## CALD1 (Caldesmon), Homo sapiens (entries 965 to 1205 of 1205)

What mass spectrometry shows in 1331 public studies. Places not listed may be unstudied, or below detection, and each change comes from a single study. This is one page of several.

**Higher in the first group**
aging vs control [human WI-38 fibroblast cells]: 3.3×

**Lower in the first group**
long-term zinc treatment vs untreated [human 22Rv1 prostate cancer cells]: 1.8× (n=3)
dBET6-resistant vs parental [human A1847 ovarian cancer cells]: 1.8× (n=4)
thalidomide-degrader-resistant vs parental [human A1847 ovarian cancer cells]: 1.6× (n=4)
adrenocortical tumour vs normal adrenal tissue [adrenal gland tissue from children]: 4.7× (n=32)
SARS-CoV-2 infection vs mock [primary human brain astrocytes cultured from healthy cortical tissue]: 2.1× (n=3)
HIV-1 and SARS-CoV-2 co-infection vs mock [primary human brain astrocytes cultured from healthy cortical tissue]: 2.7× (n=3)
EBV infection (2 days) vs uninfected [primary B cells isolated from human peripheral blood and cultured]: 1.7× (n=3)
24 h after induction vs uninduced, both DMSO vehicle [chromatin fraction of human BLaER1 cells]: 1.7× (n=3)
7 days storage vs immediate processing, citrate tube [large extracellular vesicles isolated from blood plasma of healthy adults]: 31× (n=3)
adipogenic differentiation (14 days) vs undifferentiated [human bone marrow-derived mesenchymal stromal cells expanded in culture]: 2× (n=5)
development group (neonates and infants) vs children and adults [brain microvessels isolated from post-mortem human cortex]: 2.3× (n=10)
day 25 vs day 0 of differentiation [human cerebral organoids derived from stem cells]: 1.6× (n=4)
day 43 vs day 0 of differentiation [human cerebral organoids derived from stem cells]: 1.6× (n=4)
day 70 vs day 0 of differentiation [human cerebral organoids derived from stem cells]: 1.6× (n=4)
day 120 vs day 0 of differentiation [human cerebral organoids derived from stem cells]: 1.7× (n=4)
neurons vs neural progenitor cells [cortical neurons differentiated from human induced pluripotent stem cells vs neural progenitor cells differentiated from human induced pluripotent stem cells]: 4.8× (n=6)
cortical organoids (IDMA medium) vs undifferentiated iPSCs [10-week cortical organoids differentiated from human induced pluripotent stem cells vs human induced pluripotent stem cells (UCLiOO017-A-1 line)]: 78× (n=3)
conversion into adipocyte-like cells vs non-converted fibroblasts [normal human dermal fibroblasts cultured in vitro]: 2.4× (n=6)
14 days of differentiation (PBS) vs undifferentiated [human neural stem cells differentiated in culture for 14 days vs human neural stem cells in culture]: 3.7× (n=3)
30 days of differentiation vs undifferentiated stem cells [human neocortex-derived neuroepithelial stem cell cultures]: 16× (n=3)
60 days of differentiation vs undifferentiated stem cells [human neocortex-derived neuroepithelial stem cell cultures]: 34× (n=3)
90 days of differentiation vs undifferentiated stem cells [human neocortex-derived neuroepithelial stem cell cultures]: 38× (n=3)
120 days of differentiation vs undifferentiated stem cells [human neocortex-derived neuroepithelial stem cell cultures]: 8.1× (n=2)
rosiglitazone vs solvent control [adipocytes differentiated in culture from stromal vascular fraction cells of human subcutaneous adipose tissue]: 3.1× (n=7)
eosinophilic esophagitis vs healthy control [esophageal epithelial biopsies from adults]: 1.8× (n=10)
PFN1 overexpression vs empty vector [human NCI-H1299 lung adenocarcinoma cells]: 2× (n=3)
E326K GCase overexpression vs empty vector [human Flp-In T-REx HEK293 cells inducibly expressing V5-FLAG-tagged GCase or empty vector]: 1.3× (n=2)
POMGNT1 knockout vs wild type [human HEK293T cells]: 1.8× (n=5)
MG132 vs DMSO in complete medium [human HEK293T cells]: 1.8× (n=4)
MG132 vs DMSO in cysteine-free medium [human HEK293T cells]: 1.9× (n=4)
HCMV infection (48 h) vs mock, in wild-type cells [human HFF-1 foreskin fibroblasts]: 2× (n=4)
HCMV infection (72 h) vs mock, in wild-type cells [human HFF-1 foreskin fibroblasts]: 3× (n=4)
HCMV infection (48 h) vs mock, in ZAP knockout cells [human HFF-1 foreskin fibroblasts]: 1.9× (n=4)
HCMV infection (72 h) vs mock, in ZAP knockout cells [human HFF-1 foreskin fibroblasts]: 2.8× (n=4)
Torin2 (24 h) vs DMSO [human HMC3 microglial cells]: 2.1× (n=3)
RSL3 vs vehicle (DMSO) [human HT-1080 fibrosarcoma cells]: 1.5× (n=3)
Ngn2-induced neurons (18 days) vs hiPSCs [human hiPSC-derived Ngn2-induced neurons vs human hiPSCs]: 9.4× (n=2)
day 6 vs day 0 of neuronal differentiation [H9 human embryonic stem cells differentiating into induced neurons by NGN2 induction]: 1.8× (n=2)
day 8 vs day 0 of neuronal differentiation [H9 human embryonic stem cells differentiating into induced neurons by NGN2 induction]: 3.1× (n=2)
day 10 vs day 0 of neuronal differentiation [H9 human embryonic stem cells differentiating into induced neurons by NGN2 induction]: 5× (n=2)
day 12 vs day 0 of neuronal differentiation [H9 human embryonic stem cells differentiating into induced neurons by NGN2 induction]: 6.5× (n=2)
9 days of differentiation vs undifferentiated iPSCs [human iPSC-derived NGN2-induced glial-free excitatory neurons (igNeurons) differentiated from iPSCs]: 66× (n=3)
day 40 neurons vs undifferentiated iPSCs [human iPSC-derived NGN2-induced glial-free excitatory neurons (igNeurons) differentiated from iPSCs]: quantified only in iPSC day 0 (n=3)
day 7 of neuronal induction vs undifferentiated iPSCs [human iPSC-derived cells carrying doxycycline-inducible NGN2, cultured feeder-free]: 14× (n=3)
day 14 of neuronal induction vs undifferentiated iPSCs [human iPSC-derived cells carrying doxycycline-inducible NGN2, cultured feeder-free]: 35× (n=3)
iPSC 201B7 vs parental dermal fibroblasts [human induced pluripotent stem cells 201B7 vs human dermal fibroblasts HDF1388 in culture]: 6× (n=3)
aneurysm tissue without thrombus vs control aorta [infrarenal abdominal aorta tissue from human adults]: 4.8× (n=5)
JC polyomavirus infection (day 21) vs mock infection [small extracellular vesicles from the supernatant of human iPSC-derived astrocytes]: 1.9× (n=4)
JC polyomavirus infection (day 28) vs mock infection [small extracellular vesicles from the supernatant of human iPSC-derived astrocytes]: 1.8× (n=4)
IFNγ plus LPS vs IL-4 (48 h) [macrophages differentiated from human induced pluripotent stem cells]: 1.6× (n=3)
day 3 of neuronal differentiation vs undifferentiated iPSCs [human KOLF2.1J iPSCs differentiated into neurons in culture]: 1.9× (n=5)
day 7 of neuronal differentiation vs undifferentiated iPSCs [human KOLF2.1J iPSCs differentiated into neurons in culture]: 8.6× (n=5)
day 10 of neuronal differentiation vs undifferentiated iPSCs [human KOLF2.1J iPSCs differentiated into neurons in culture]: 19× (n=5)
day 14 of neuronal differentiation vs undifferentiated iPSCs [human KOLF2.1J iPSCs differentiated into neurons in culture]: 30× (n=5); this study has 2 more such comparisons
day 5 vs day 0 of doxycycline-induced NGN3 differentiation [human NGN3-inducible iPSC-derived neurons (NGN3m line) differentiated in culture]: 2.5× (n=3)
day 5 vs day 3 of doxycycline-induced NGN3 differentiation [human NGN3-inducible iPSC-derived neurons (NGN3m line) differentiated in culture]: 2.1× (n=3)
day 4 of differentiation vs day 0 iPSCs [human Ff-I01 iPSCs differentiated into hepatocyte-like cells in 2D culture]: 1.5× (n=2)
basal-out suspension culture vs Matrigel culture, both in differentiation medium for 6 days [human jejunal enteroids derived from adult stem cells]: 12× (n=4)
chronic BRAF-inhibitor resistant vs parental, both DMSO-treated [human K029A melanoma cells]: 2.1× (n=3)
50 µM forskolin (24 h) vs ethanol solvent control [human KGN granulosa tumor cells]: 1.5× (n=3)
PUM2 siRNA vs non-targeting siRNA [human KGN granulosa tumor cells]: 1.6× (n=3)
chromophobe renal cell carcinoma tumour vs adjacent healthy kidney tissue [adjacent non-tumour kidney tissue from patients with chromophobe renal cell carcinoma]: 4.4× (n=10)
differentiation day 3 (72 h) vs proliferating myoblasts (day -1) [immortalized human KM155C25 skeletal muscle satellite cells]: 1.5× (n=3)
differentiation day 4 (96 h) vs proliferating myoblasts (day -1) [immortalized human KM155C25 skeletal muscle satellite cells]: 1.5× (n=3)
hepatocellular carcinoma vs intrahepatic cholangiocarcinoma on normal liver [fresh-frozen tumour tissue from patients with liver or bile duct cancers]: 4.2× (n=6)
day 15 of differentiation vs day 0, wild type [human LUHMES cells differentiated towards neurons in culture]: 2.3× (n=3)
large cell carcinoma vs adenocarcinoma [early-stage non-small cell lung cancer tumours]: 2.2× (n=22)
long-term estrogen-deprived (LTED) vs parental, both serum-starved and unstimulated [human MCF7 breast cancer cells]: quantified only in parental 0 min (n=3)
tamoxifen-resistant (TAMR) vs parental, both serum-starved and unstimulated [human MCF7 breast cancer cells]: 4.2× (n=3)
long-term estrogen-deprived (LTED) cells in their own estrogen-free medium vs parental cells in normal medium [human MCF7 breast cancer cells]: quantified only in parental (n=3)
tamoxifen-resistant (TAMR) cells with 4-hydroxytamoxifen vs parental cells in normal medium [human MCF7 breast cancer cells]: 2.8× (n=3)
long-term estrogen deprivation vs parental regular medium [human MCF7 breast cancer cells]: 2.1× (n=3)
differentiation time point 10 vs time point 1 [human iPSC-derived patterned motor neurons]: 3.3× (n=2)
day 21 neural stem cells vs day 0 iPSCs [3D neural stem cell spheroids derived from human SBAD2 iPSCs by neural induction vs human SBAD2 induced pluripotent stem cells]: 6.5× (n=5)
day 59 duct-like organoids vs day 13 pancreatic progenitors [pancreatic cells differentiated in vitro from human embryonic stem cell line HUES8]: 2.8× (n=3)
day 18 vs day 0 of neuronal induction, 3D culture [human ReNcell neural stem cells differentiated into neurons]: 1.9× (n=2)
palbociclib alone (enlarged) vs palbociclib plus Torin1 for 6 days [human RPE1 cells arrested in G1 with palbociclib]: 1.3× (n=3)
enlarged cells vs contact-inhibited cells, both in palbociclib for 6 days [human RPE1 cells arrested in G1 with palbociclib]: 1.4× (n=3)
rosiglitazone vs DMSO (8 days) [in vitro differentiated human SGBS adipocytes]: 1.5× (n=3)
10 µM TBBPS vs DMSO (8 days) [in vitro differentiated human SGBS adipocytes]: 1.6× (n=4)
10 µM TCBPS vs DMSO (8 days) [in vitro differentiated human SGBS adipocytes]: 1.6× (n=4)
differentiated vs undifferentiated, wild type [human SH-SY5Y neuroblastoma cells]: 1.5× (n=3)
retinoic acid in 10% FBS for 6 days vs undifferentiated [human SH-SY5Y neuroblastoma cells]: 1.6× (n=3)
retinoic acid then retinoic acid plus TPA in 10% FBS for 6 days vs undifferentiated [human SH-SY5Y neuroblastoma cells]: 2.1× (n=3)
retinoic acid in 3% FBS for 6 days vs undifferentiated [human SH-SY5Y neuroblastoma cells]: 2.4× (n=3)
retinoic acid then retinoic acid plus TPA in 3% FBS for 6 days vs undifferentiated [human SH-SY5Y neuroblastoma cells]: 2.1× (n=3)
differentiation for 10 days vs undifferentiated, wild type [human SH-SY5Y neuroblastoma cells]: 1.7× (n=3)
2 days after wounding vs 1 day after wounding [full-thickness skin biopsies from leg wounds of healthy older adults]: 1.9× (n=14)
7 days after wounding vs 1 day after wounding [full-thickness skin biopsies from leg wounds of healthy older adults]: 2.1× (n=14)
CDS2 knockout vs control sgRNA [human SK-MEL-2 melanoma cells]: 1.6× (n=4)
day 90 vs day 60 [intact dorsal forebrain-enriched telencephalic organoids grown from human H9 embryonic stem cells]: 1.4× (n=3)
10 µM L41 (72 h) vs untreated [human U251 glioblastoma cells]: 1.5× (n=3)
CPSF6 knockdown vs non-silencing control, both at 37 °C [human U-2 OS osteosarcoma cells]: 1.8× (n=4)
CPSF6 knockdown vs non-silencing control, both at 32 °C [human U-2 OS osteosarcoma cells]: 1.9× (n=4)
CPSF6 knockdown vs non-silencing control, both at 39 °C [human U-2 OS osteosarcoma cells]: 1.9× (n=4)

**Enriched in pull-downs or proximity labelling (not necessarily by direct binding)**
CAR-BirA BioID vs control construct [streptavidin pull-downs from human 16HBE bronchial epithelial cells]: 40× (n=4)
BirA*-FLAG-HDLBP induced (doxycycline) vs uninduced, both with biotin [streptavidin pull-downs of biotinylated proteins from human HEK293 Flp-In T-REx cells carrying BirA*-FLAG-HDLBP]: quantified only in HDLBP BioID (n=2)
APEX2-CFTR WT pull-down vs non-transfected cells [streptavidin pull-downs of biotinylated proteins from human HEK293 cells]: quantified only in APEX2-CFTR WT (n=3)
TurboID-SCAPER pull-down vs untagged cells, both with combretastatin A4 [streptavidin pull-downs of biotinylated proteins from human Flp-In T-REx HEK293 cells]: 2.4× (n=2)
APEX2-SEC13 vs APEX2 alone, in TECPR2 mutant cells [human 293T cells expressing APEX2 alone or APEX2-tagged ER exit site components]: quantified only in MUT SEC13 (n=4)
BioID2-LRRK2 pull-down vs BioID2 tag alone [BioID2 streptavidin pull-downs from human HEK293T cells]: 2.8× (n=9)
FLAG-STREP-Elongin-C/MYC-Elongin-B pull-down vs FLAG-STREP empty vector pull-down [anti-FLAG/STREP affinity purifications from human HEK293T cells]: quantified only in Elongin-C bait (n=3)
split BirA* at lipid droplet-mitochondria contacts vs untransduced cells [streptavidin pull-downs from human HepG2 cells]: 8.2× (n=4)
HA-PEAK3 pull-down vs empty vector pull-down, both with EGF for 5 min [anti-HA pull-downs from human MCF-10A cells]: 2.7× (n=3)
IFNAR2-TurboID vs Lyn11-GFP-TurboID, no IFN-α2 [streptavidin pull-downs of biotinylated proteins from human MRC-5/hTERT lung fibroblasts expressing TurboID fusions]: 3.2× (n=3)
IFNAR2-TurboID vs Lyn11-GFP-TurboID, both with IFN-α2 for 20 min [streptavidin pull-downs of biotinylated proteins from human MRC-5/hTERT lung fibroblasts expressing TurboID fusions]: 3.5× (n=3)
IFNAR2-TurboID vs Lyn11-GFP-TurboID, both with IFN-α2 for 60 min [streptavidin pull-downs of biotinylated proteins from human MRC-5/hTERT lung fibroblasts expressing TurboID fusions]: 3.3× (n=3)
MFN2 pull-down vs IgG control pull-down, in wild-type cells [anti-MFN2 immunoprecipitations from human MShef11 embryonic stem cells vs anti-IgG control immunoprecipitations from human MShef11 embryonic stem cells]: 4.6× (n=3)
endocytosed biotinylated capture vs control capture, hypoxia [streptavidin pull-downs from patient-derived glioblastoma culture U3047MG]: quantified only in Endocytosed hypoxia (n=3)
Flag-VHL pull-down vs control pull-down [anti-FLAG pull-downs from human RCC4 cells]: 3.1× (n=3)
FRS2-APEX2 pull-down vs FRS2-mNeonGreen no-APEX control, in serum-free medium [streptavidin pull-downs of biotin-phenol-labeled proteins from human UW228 medulloblastoma cells expressing FRS2 fusions]: 4.1× (n=3)

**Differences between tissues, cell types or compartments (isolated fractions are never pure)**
embryonal carcinoma cells vs foreskin fibroblasts [Homo sapiens]: 2.7× lower (n=3)
late vs early endosomes, infected without amphotericin B [Homo sapiens A549 cells]: 4× lower (n=3)
primary adipocytes vs stromal vascular fraction [Homo sapiens]: 3.7× lower (n=7)
anion exchange late peak vs protein extract [guanidine-HCl extracts of thoracic aortic aneurysm tissue from patients]: 1.7× lower (n=3)
anion exchange early peak vs protein extract [guanidine-HCl extracts of thoracic aortic aneurysm tissue from patients]: 2.7× higher (n=3)
anion exchange late peak vs early peak [guanidine-HCl extracts of thoracic aortic aneurysm tissue from patients]: 4.3× lower (n=3)
heparin cation exchange peak vs protein extract [guanidine-HCl extracts of thoracic aortic aneurysm tissue from patients]: 3.1× higher (n=4)
blood outgrowth endothelial cells vs umbilical vein endothelial cells, both untreated [Homo sapiens]: 2.1× higher (n=3)
CAF secretome vs colorectal cancer cell secretome [Homo sapiens culture medium]: 5.8× higher (n=9)
cancer-associated fibroblasts vs cancer cell lines [Homo sapiens]: 29× higher (n=3)
isolated cerebral vessels vs bulk cortical tissue [cortical brain tissue of healthy adult humans]: 15× higher (n=4)
nucleus vs cytoplasm in mock-infected cells [Homo sapiens cultured cells]: 3.4× lower (n=4)
embryonic stem cells vs foreskin fibroblasts [Homo sapiens]: 3.3× lower (n=3)
FOXJ1-positive vs FOXJ1-negative epithelium [laser-microdissected epithelial cells from human fallopian tube lesions and high-grade serous carcinoma]: 1.8× lower (n=25)
fibroblastic focus vs adjacent alveoli [Homo sapiens]: 4.5× higher (n=6)
fibroblastic foci vs IPF alveoli [laser-capture microdissected formalin-fixed lung tissue from humans]: 11× higher (n=12)
fibroblasts vs iPSCs [Homo sapiens]: 2.9× higher (n=3)
foreskin fibroblasts vs H9 embryonic stem cells [Homo sapiens]: 2.2× higher (n=3)
foreskin fibroblasts vs HS980 embryonic stem cells [Homo sapiens]: 2.4× higher (n=3)
nuclear vs cytoplasmic fraction, mock-infected [Homo sapiens foreskin fibroblasts]: 1.9× lower (n=3)
tumor cell regions vs cancer-associated fibroblast regions [Homo sapiens]: 21× lower (n=3)
yellow vs red HAVOC partition [FFPE IDH-wild-type glioblastoma tissue sections]: 1.9× higher (n=3)
HBMEC/ciB vs hCMEC/D3 plasma membrane [Homo sapiens plasma membrane]: 3× lower (n=3)
plasma membrane vs crude membrane in hCMEC/D3 cells [Homo sapiens hCMEC/D3 cells]: 1.5× higher (n=3)
HCT116 vs HCT15 cells, both with BSA vehicle [Homo sapiens]: 14× higher (n=6)
nuclear fraction vs cytoplasmic fraction [Homo sapiens HEK293F cells]: 1.8× higher (n=4)
microsomes vs cell lysate [human HEK293T cells expressing cleavable epitope-tagged SEC61b]: 1.3× lower (n=3)
hepatic stellate cells vs hepatocytes [Homo sapiens]: 13× higher (n=3)
HepG2 cells vs PH5CH hepatocytes [Homo sapiens]: 2.8× lower (n=3)
HLE cells vs PH5CH hepatocytes [Homo sapiens]: 3.9× lower (n=3)
HT-29 cells vs iPSCs [Homo sapiens]: 11× lower (n=3)
Huh-7 Lunet hepatoma cells vs HEK293 cells [Homo sapiens]: 4.1× higher (n=4)
HUVECs vs iPSCs [Homo sapiens]: 3.2× higher (n=3)
hiPS cells vs HEK293 cells, both carrying inducible KRAB-dCas9 [Homo sapiens]: 9.1× higher (n=3)
neurites vs somata, wild-type ZNF804A [Homo sapiens iPSC-derived cortical neurons]: 3× higher (n=5)
KURAMOCHI vs OVSAHO cells [Homo sapiens]: 16× higher (n=6)
KURAMOCHI vs NIHOVCAR3 cells [Homo sapiens]: 10× higher (n=6)
KURAMOCHI vs CAOV3 cells [Homo sapiens]: 15× higher (n=6)
CD44-negative GLAST-negative oligodendrocyte-like cells vs CD44-positive GLAST-positive astrocyte-like cells [sorted cells of the IDH1-mutant astrocytoma-derived line LGG275 after growth factor withdrawal]: 2.7× lower (n=3)
blood vessels vs alveoli [laser-microdissected formalin-fixed paraffin-embedded lung sections from people with idiopathic pulmonary fibrosis]: 4.2× higher (n=3)
MCF-7 vs HEK293 cells [Homo sapiens]: 30× lower (n=3)
nucleus vs cytosol [human neural stem cells]: 3.2× higher (n=4)
hSYN1::dTomato+ neurons vs SOX2::EGFP+ progenitors at day 40 [Homo sapiens]: 2.1× lower (n=3)
hSYN1::dTomato+ neurons vs SOX2::EGFP+ progenitors at day 60 [Homo sapiens]: 2.7× lower (n=3)
hSYN1::dTomato+ neurons vs SOX2::EGFP+ progenitors at day 90 [Homo sapiens]: 2.5× lower (n=3)
hSYN1::dTomato+ neurons vs SOX2::EGFP+ progenitors at day 120 [Homo sapiens]: 2× lower (n=3)
stroma vs tumor epithelium [Homo sapiens]: 10× higher (n=15)
RKO cells vs iPSCs [Homo sapiens]: 2.5× lower (n=3)
SCC-25 cells vs HSC-6 cells [Homo sapiens]: 3.2× higher (n=3)
skull vs pelvis [Homo sapiens]: 6× higher (n=15)
skull vs vertebra [Homo sapiens]: 1.8× higher (n=15)
tumor cell compartment vs stroma compartment, primary tumor [Homo sapiens]: 6.3× lower (n=12)
fibroblast-like synoviocytes vs mesenchymal stromal cells [Homo sapiens]: 4.2× lower (n=5)
extruded nanovesicles vs whole cell lysate [Homo sapiens trophectoderm stem cells]: 8.8× lower (n=5)
extracellular vesicles vs whole cell lysate [Homo sapiens trophectoderm stem cells]: 4.8× lower (n=6)

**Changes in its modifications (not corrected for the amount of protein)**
K618 acetylation (Q05682): catalytically inactive HDAC2 transgene vs wild type [human HAP1 cells]: 1.6× lower (n=3)
S129 phosphorylation (Q05682): Salmonella infection (30 min) vs uninfected [human HCT116 cells]: 2.5× higher (n=3)
S129 phosphorylation (Q05682): Salmonella infection (2 h) vs uninfected [human HCT116 cells]: 2× higher (n=3)
S129 phosphorylation (Q05682): okadaic acid vs untreated [human retinal pigment epithelial cells]: 5.7× higher (n=3)
S129 and/or S131 phosphorylation (Q05682): 2 µM rosiglitazone vs solvent control [differentiated human SGBS adipocytes at day 12]: 2× lower (n=4)
S129 and/or S131 phosphorylation (Q05682): differentiated adipocytes (solvent) vs preadipocytes [differentiated human SGBS adipocytes at day 12 vs human SGBS preadipocytes]: 1.8× higher (n=4)
S131 phosphorylation (Q05682): CRP-XL (10 µg/ml, 5 min) vs resting [washed blood platelets from healthy adult volunteers]: 1.5× higher (n=5)
S131 phosphorylation (Q05682): 10% serum (10 min) vs untreated [human ML-1 cells]: 1.9× lower (n=4)
S131 phosphorylation (Q05682): okadaic acid vs untreated [human retinal pigment epithelial cells]: 3.1× higher (n=3)
S131 phosphorylation (Q05682): 4 days vs 0 min of differentiation [human pluripotent stem cells differentiating into cerebral organoids]: 1.5× lower (n=4)
S134 phosphorylation (Q05682): 10% serum (10 min) vs untreated [human ML-1 cells]: 14× higher (n=4)
S134 phosphorylation (Q05682): 2 µM rosiglitazone vs solvent control [differentiated human SGBS adipocytes at day 12]: 2.5× higher (n=4)
S202 phosphorylation (Q05682): DYRK1A(WT)-SFB overexpression vs parental [human RPE-1 retinal pigment epithelial cells]: 3× higher (n=4)
S202 phosphorylation (Q05682): kinase-dead DYRK1A(K188R)-SFB vs wild-type DYRK1A-SFB overexpression [human RPE-1 retinal pigment epithelial cells]: 2.5× lower (n=4)
S493 phosphorylation (Q05682): 10% serum (10 min) vs untreated [human cardiac myocytes (HCM) in culture]: 1.6× lower (n=4)
S511 phosphorylation (Q05682): DYRK1A(WT)-SFB overexpression vs parental [human RPE-1 retinal pigment epithelial cells]: 1.7× higher (n=4)
S511 phosphorylation (Q05682): kinase-dead DYRK1A(K188R)-SFB vs wild-type DYRK1A-SFB overexpression [human RPE-1 retinal pigment epithelial cells]: 1.5× lower (n=4)
S518 phosphorylation (Q05682): CRP-XL (10 µg/ml, 5 min) vs resting [washed blood platelets from healthy adult volunteers]: 4× higher (n=5)
S518 phosphorylation (Q05682): vvDD-IL2 vaccinia virus infection vs mock [human PANC-1 pancreatic carcinoma cells]: 1.5× higher (n=4)
S518 phosphorylation (Q05682): USP7 inhibitor (4 h) vs untreated [human retinal pigment epithelial cells]: 1.4× higher (n=2)
S518 phosphorylation (Q05682): okadaic acid vs untreated [human retinal pigment epithelial cells]: 3.3× higher (n=3)
S58 phosphorylation (Q05682): okadaic acid vs untreated [human retinal pigment epithelial cells]: 3.7× higher (n=3)
S628 phosphorylation (Q05682): 2 µM rosiglitazone vs solvent control [differentiated human SGBS adipocytes at day 12]: 1.5× higher (n=4)
S628 phosphorylation (Q05682): differentiated adipocytes (solvent) vs preadipocytes [differentiated human SGBS adipocytes at day 12 vs human SGBS preadipocytes]: 2.1× lower (n=4)
S643 phosphorylation (Q05682): 10% serum (10 min) vs untreated [human cardiac myocytes (HCM) in culture]: 2.2× lower (n=4)
S643 phosphorylation (Q05682): USP7 inhibitor (4 h) vs untreated [human retinal pigment epithelial cells]: 2.9× higher (n=2)
S643 phosphorylation (Q05682): okadaic acid vs untreated [human retinal pigment epithelial cells]: 6.2× higher (n=3)
S656 phosphorylation (Q05682): calcium ionophore-derived EVs (30 min) vs PBS [human HMEC-1 microvascular endothelial cells]: 2.6× lower (n=3)
S677 phosphorylation (Q05682): okadaic acid vs untreated [human retinal pigment epithelial cells]: 6.5× higher (n=3)
S724 phosphorylation (Q05682): ionizing irradiation vs not irradiated, scrambled shRNA [human ACHN kidney cancer cells with scrambled shRNA]: 7.1× lower (n=4)
S724 phosphorylation (Q05682): Humanin (200 nM, 12 h) vs untreated [patient-derived glioblastoma stem-like cells grown in culture]: 4.3× lower (n=3)
S724 phosphorylation (Q05682): monkeypox virus infection (12 h) vs mock [human foreskin fibroblast HFF-1 cells]: 3.6× lower (n=5)
S724 phosphorylation (Q05682): monkeypox virus infection (24 h) vs mock [human foreskin fibroblast HFF-1 cells]: 3.8× lower (n=5)
S724 phosphorylation (Q05682): cisplatin for 24 h vs untreated, V5 control cells [human OVCAR5 ovarian cancer cells]: 3.9× higher (n=4)
S724 phosphorylation (Q05682): cisplatin for 24 h vs untreated, V5-CT45 cells [human OVCAR5 ovarian cancer cells]: 6.8× higher (n=4)
S724 phosphorylation (Q05682): DYRK1B-SFB overexpression (doxycycline, 36 h) vs DYRK1B control line [human RPE1 epithelial cells]: 2× lower (n=2)
S724 phosphorylation (Q05682): 10 µM L41 (72 h) vs untreated [human U251 glioblastoma cells]: 1.8× lower (n=4)
S724 phosphorylation (Q05682): 10 µM ALGERNON (72 h) vs untreated [human U251 glioblastoma cells]: 3.2× higher (n=4)
S73 phosphorylation (Q05682): CRP-XL (10 µg/ml, 5 min) vs resting [washed blood platelets from healthy adult volunteers]: 1.8× higher (n=5)
S73 phosphorylation (Q05682): okadaic acid vs untreated [human retinal pigment epithelial cells]: 2.5× higher (n=3)
S759 phosphorylation (Q05682): monkeypox virus infection (24 h) vs mock [human foreskin fibroblast HFF-1 cells]: 1.6× higher (n=5)
S759 phosphorylation (Q05682): 4 days vs 0 min of differentiation [human pluripotent stem cells differentiating into cerebral organoids]: 1.6× lower (n=4)
S759 phosphorylation (Q05682): 10 µM ALGERNON (72 h) vs untreated [human U251 glioblastoma cells]: 13× higher (n=4)
S783 phosphorylation (Q05682): USP7 inhibitor (2 h) vs untreated [human retinal pigment epithelial cells]: 2.3× higher (n=3)
S783 phosphorylation (Q05682): USP7 inhibitor (4 h) vs untreated [human retinal pigment epithelial cells]: 2.8× higher (n=2)
S783 phosphorylation (Q05682): okadaic acid vs untreated [human retinal pigment epithelial cells]: 3× higher (n=3)
S783 phosphorylation (Q05682): DYRK1B-SFB overexpression (doxycycline, 36 h) vs DYRK1B control line [human RPE1 epithelial cells]: 1.3× higher (n=2)
S789 phosphorylation (Q05682): 500 nM HSND80 (24 h) vs DMSO [human MDA-MB-231 breast cancer cells]: 2.7× lower (n=4)
S789 phosphorylation (Q05682): MRTX1257 (24 h) vs DMSO [human MIA PaCa-2 pancreatic cancer cells]: 2× lower (n=4)
S789 phosphorylation (Q05682): cisplatin for 24 h vs untreated, V5-CT45 cells [human OVCAR5 ovarian cancer cells]: 2.5× lower (n=4)
S789 phosphorylation (Q05682): brigatinib (2.5 µM, 24 h) vs untreated [human OVCAR-8 ovarian cancer cells]: 1.9× higher (n=3)
S789 phosphorylation (Q05682): DYRK1B-SFB overexpression (doxycycline, 36 h) vs DYRK1B control line [human RPE1 epithelial cells]: 2.5× lower (n=2)
S789 phosphorylation (Q05682): 2 µM rosiglitazone vs solvent control [differentiated human SGBS adipocytes at day 12]: 2.1× higher (n=4)
S789 phosphorylation (Q05682): differentiated adipocytes (solvent) vs preadipocytes [differentiated human SGBS adipocytes at day 12 vs human SGBS preadipocytes]: 44× lower (n=4)
S789 phosphorylation (Q05682): MRTX1257 (24 h) vs DMSO [human SW837 colorectal cancer cells]: 1.4× lower (n=4)
T521 phosphorylation (Q05682): USP7 inhibitor (4 h) vs untreated [human retinal pigment epithelial cells]: 1.5× higher (n=2)
T521 phosphorylation (Q05682): okadaic acid vs untreated [human retinal pigment epithelial cells]: 3.6× higher (n=3)
T546 phosphorylation (Q05682): 2 µM rosiglitazone vs solvent control [differentiated human SGBS adipocytes at day 12]: 6.8× lower (n=4)
T63 phosphorylation (Q05682): okadaic acid vs untreated [human retinal pigment epithelial cells]: 2.9× higher (n=3)
T726 phosphorylation (Q05682): okadaic acid vs untreated [human retinal pigment epithelial cells]: 2.6× higher (n=3)
T726 phosphorylation (Q05682): DYRK1B-SFB overexpression (doxycycline, 36 h) vs DYRK1B control line [human RPE1 epithelial cells]: 2.3× lower (n=2)
T730 phosphorylation (Q05682): Humanin (200 nM, 12 h) vs untreated [patient-derived glioblastoma stem-like cells grown in culture]: 4.3× lower (n=3)
T730 phosphorylation (Q05682): monkeypox virus infection (12 h) vs mock [human foreskin fibroblast HFF-1 cells]: 3.5× lower (n=5)
T730 phosphorylation (Q05682): monkeypox virus infection (24 h) vs mock [human foreskin fibroblast HFF-1 cells]: 3.4× lower (n=5)
T730 phosphorylation (Q05682): MRTX1257 (24 h) vs DMSO [human MIA PaCa-2 pancreatic cancer cells]: 1.5× lower (n=4)
T730 phosphorylation (Q05682): cisplatin for 24 h vs untreated, V5 control cells [human OVCAR5 ovarian cancer cells]: 3.6× higher (n=4)
T730 phosphorylation (Q05682): cisplatin for 24 h vs untreated, V5-CT45 cells [human OVCAR5 ovarian cancer cells]: 8.7× higher (n=4)
T730 phosphorylation (Q05682): 10 µM L41 (72 h) vs untreated [human U251 glioblastoma cells]: 1.7× lower (n=4)
T730 phosphorylation (Q05682): 10 µM ALGERNON (72 h) vs untreated [human U251 glioblastoma cells]: 3.6× higher (n=4)
T753 phosphorylation (Q05682): CRP-XL (10 µg/ml, 5 min) vs resting [washed blood platelets from healthy adult volunteers]: 4.2× higher (n=5)
T788 phosphorylation (Q05682): USP7 inhibitor (2 h) vs untreated [human retinal pigment epithelial cells]: 1.4× higher (n=3)
T788 phosphorylation (Q05682): USP7 inhibitor (4 h) vs untreated [human retinal pigment epithelial cells]: 1.3× higher (n=2)
T86 phosphorylation (Q05682): okadaic acid vs untreated [human retinal pigment epithelial cells]: 1.5× higher (n=3)
Y682 phosphotyrosine (Q05682): CRP-XL (10 µg/ml, 5 min) vs resting [washed blood platelets from healthy adult volunteers]: 3.3× higher (n=5)